# VIT_14s0066g01320 Formate dehydrogenase, mitochondrial in Vitis vinifera

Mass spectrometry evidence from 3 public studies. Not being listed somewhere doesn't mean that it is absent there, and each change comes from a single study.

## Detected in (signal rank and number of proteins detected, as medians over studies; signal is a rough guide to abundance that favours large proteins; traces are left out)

- berry skin  rank 34 of 1000 (1 study)
- berry skin (Vitis vinifera with Vitis labrusca)  rank 35 of 820 (1 study)
- berry skin (Vitis vinifera with Vitis berlandieri with Vitis riparia)  rank 39 of 1000 (1 study)
- leaf petiole (Vitis vinifera with Grapevine red blotch virus)  rank 160 of 4000 (1 study)
- leaf petiole  rank 270 of 3900 (1 study)
- leaf  rank 230 of 2900 (1 study)
- leaf (Vitis vinifera with Grapevine red blotch virus)  rank 240 of 3000 (1 study)
- young leaf (Vitis vinifera with Grapevine red blotch virus)  rank 220 of 2400 (1 study)
- young leaf  rank 240 of 2400 (1 study)
- berry mesocarp  rank 270 of 1400 (1 study)

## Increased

- berry mesocarp of Niagara Rosada grapevine; veraison vs pre-veraison: 1.8× (n=3)
- berry mesocarp of Niagara Rosada grapevine; post-veraison vs pre-veraison: 2.7× (n=3)
- berry mesocarp of Niagara Rosada grapevine; post-veraison vs veraison: 1.5× (n=3)